DUF5606 domain-containing protein (BT_4595), Bacteroides thetaiotaomicron

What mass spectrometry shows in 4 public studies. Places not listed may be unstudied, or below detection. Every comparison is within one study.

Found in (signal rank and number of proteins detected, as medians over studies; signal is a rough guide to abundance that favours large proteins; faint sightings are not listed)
- cultured cells (Bacteroides thetaiotaomicron with Agathobacter rectalis) | rank 79 of 2000 (1 study)
- cultured cells | rank 230 of 1900 (4 studies, 87 to 240)

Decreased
- whole cells of Bacteroides thetaiotaomicron VPI-5482; rokA (glucokinase) deletion vs wild type: 1.7× (n=5)
- whole cells of Bacteroides thetaiotaomicron VPI-5482; rokA deletion in ppGpp0 background vs ppGpp0 alone: 1.8× (n=6)